h2a – Histone H2A, Trypanosoma cruzi

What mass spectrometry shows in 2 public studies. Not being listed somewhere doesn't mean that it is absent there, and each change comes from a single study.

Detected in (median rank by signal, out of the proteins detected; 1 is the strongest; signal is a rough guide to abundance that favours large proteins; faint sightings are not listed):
cultured cells [#5 of 1900 (1 study)]
cultured cells [#290 of 2600 (2 studies, 16 to 570)]
cultured cells (Trypanosoma cruzi with Rattus norvegicus) [#750 of 3100 (1 study)]

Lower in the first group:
metacyclic trypomastigotes vs epimastigotes [Trypanosoma cruzi Sylvio X10 metacyclic trypomastigotes purified from culture vs Trypanosoma cruzi Sylvio X10 epimastigotes from axenic culture]: 1.9x (n=4)